METTL7A (Methyltransferase-like protein 7A), Homo sapiens

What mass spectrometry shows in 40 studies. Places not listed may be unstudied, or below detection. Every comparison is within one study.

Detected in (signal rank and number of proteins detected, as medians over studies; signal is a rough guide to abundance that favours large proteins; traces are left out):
  mature monocyte-derived dendritic cells — #450 of 3800 (1 study)
  monocyte-derived mature dendritic cells — #510 of 3900 (1 study)
  craniopharyngioma — #600 of 5300 (1 study)
  mature monocyte-derived dendritic cells (Homo sapiens with human herpesvirus 1) — #510 of 3800 (1 study)
  monocyte-derived mature dendritic cells (Homo sapiens with Human alphaherpesvirus 1) — #560 of 3900 (1 study)
  monocyte-derived mature dendritic cells (Homo sapiens with Human alphaherpesvirus 2) — #570 of 3900 (1 study)
  retina — #440 of 2100 (1 study)
  mature monocyte-derived dendritic cells (Homo sapiens with human herpesvirus 2) — #620 of 3800 (1 study)
  iris — #640 of 2800 (1 study)
  mitral valve — #1000 of 3000 (1 study)
  white matter — #1600 of 6900 (1 study)
  iPSC-derived microglia — #1800 of 6500 (1 study)
  infrarenal aorta — #1100 of 2300 (1 study)
  mural thrombus — #1000 of 1700 (1 study)
  RPMI 8226 cells — #1100 of 1600 (1 study)
  breast tumor — #2300 of 6700 (1 study)
  blood platelets — #1900 of 4100 (1 study)
  prefrontal cortex — #3000 of 8500 (1 study)
  coronary artery smooth muscle cells — #2100 of 3600 (2 studies, 1700 to 2600)
  brain microvascular endothelial cells — #2500 of 4900 (3 studies, 2200 to 2500)
  BT-20 cells — #3400 of 8100 (1 study)
  pancreatic islets — #2700 of 4700 (1 study)
  MDA-MB-468 cells — #3300 of 6700 (1 study)
  K562 cells — #3500 of 7100 (2 studies, 3100 to 4000)
  GSC456 glioblastoma stem cells — #3900 of 7000 (1 study)
  proximal tubular epithelial cells — #3700 of 6400 (1 study)
  K029A cells — #4000 of 6300 (1 study)
  osteoblasts — #4500 of 7100 (1 study)
  NALM-6 cells — #4900 of 8100 (1 study)
  LM2 cells — #4800 of 7100 (1 study)
  SUM159PT cells — #4900 of 7200 (1 study)

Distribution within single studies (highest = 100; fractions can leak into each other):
  Kasumi-10 cells 100, MN-60 cells 58, COG-LL-355h cells 52, 380 cells 44, down to MOLT-3 cells 7

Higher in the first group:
  human A431 epidermoid carcinoma cells | gefitinib (24 h) vs untreated, both with control siRNA | 1.4x (n=3)
  human A431 epidermoid carcinoma cells | gefitinib (48 h) vs untreated, both with control siRNA | 2.3x (n=3)
  primary human coronary artery smooth muscle cells | osteogenic medium vs normal medium, day 14 | 3.1x (n=3)
  human Flp-In T-REx HEK293 cells inducibly expressing V5-FLAG-tagged GCase or empty vector | E326K GCase overexpression vs empty vector | 2.2x (n=2)
  proliferative early-passage human IMR90 lung fibroblasts | DMAG-17 (3 days) vs untreated | 1.7x (n=3)
  proliferative early-passage human IMR90 lung fibroblasts | serum starvation (0.01% FBS, 1 day) vs complete medium | 2.3x (n=3)
  human Ff-I01 iPSCs differentiated into hepatocyte-like cells in 2D culture | day 13 of differentiation vs day 0 iPSCs | 3.5x (n=3)
  human Ff-I01 iPSCs differentiated into hepatocyte-like cells in 2D culture | day 17 of differentiation vs day 0 iPSCs | 17x (n=2)
  human Ff-I01 iPSCs differentiated into hepatocyte-like cells in 2D culture | day 21 of differentiation vs day 0 iPSCs | 12x (n=3)
  surface proteins of human monocyte-derived macrophages differentiated in culture from CD14+ blood monocytes | interleukin-4 (M2a polarisation) vs M-CSF-only control | 2.3x (n=2)
  pancreatic cells differentiated in vitro from human embryonic stem cell line HUES8 | day 59 duct-like organoids vs day 13 pancreatic progenitors | 26x (n=3)

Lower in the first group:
  colon tissue of patients with metastatic colorectal cancer | primary colorectal carcinoma vs normal adjacent mucosa | 12x (n=4)
  human HCT116 cells with auxin-inducible degron-tagged UPF1 | auxin-induced UPF1 depletion (24 h) vs DMSO | 2.1x (n=4)
  human Ff-I01 iPSCs differentiated into hepatocyte-like cells in 2D culture | day 4 of differentiation vs day 0 iPSCs | 2.5x (n=2)
  human Ff-I01 iPSCs differentiated into hepatocyte-like cells in 2D culture | day 7 of differentiation vs day 0 iPSCs | 5.9x (n=3)
  human Ff-I01 iPSCs differentiated into hepatocyte-like cells in 2D culture | day 9 of differentiation vs day 0 iPSCs | 7.4x (n=3)
  human Ff-I01 iPSCs differentiated into hepatocyte-like cells in 2D culture | day 11 of differentiation vs day 0 iPSCs | 2.2x (n=3)
  liver tissue of patients with metastatic colorectal cancer vs colon tissue of patients with metastatic colorectal cancer | liver metastasis vs normal adjacent colon mucosa | 12x (n=4)
  surface proteins of human monocyte-derived macrophages differentiated in culture from CD14+ blood monocytes | interferon gamma (M1 polarisation) vs M-CSF-only control | 6.9x (n=2)

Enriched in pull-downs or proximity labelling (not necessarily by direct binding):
  neutravidin pull-downs of clicked probe-labeled proteins from human epithelial cancer cells | x-alk-IAA probe with UV vs DMSO vehicle | quantified only in x-alk-IAA UV (n=4)
  neutravidin pull-downs of clicked probe-labeled proteins from human epithelial cancer cells | x-alk-IAA probe with UV vs without UV | quantified only in x-alk-IAA UV (n=4)

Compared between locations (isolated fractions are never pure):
  Homo sapiens CD4+ T cells | membrane/organelle fraction vs cytosol, resting cells | 3.5x higher (n=3)
  laser-microdissected formalin-fixed paraffin-embedded lung sections from people with idiopathic pulmonary fibrosis | blood vessels vs alveoli | 2.1x lower (n=3)
  Homo sapiens | subacromial bursa vs supraspinatus tendon | 1.6x higher (n=7)